NCU03368 (HMA domain-containing protein), Neurospora crassa

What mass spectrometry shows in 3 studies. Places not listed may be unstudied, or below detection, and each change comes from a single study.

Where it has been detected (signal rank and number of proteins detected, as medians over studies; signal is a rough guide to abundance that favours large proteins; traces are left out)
- mycelium	#1300 of 3600 (1 study)
- cultured cells	#1300 of 3200 (2 studies, 1200 to 1400)
- conidia	#1500 of 3600 (1 study)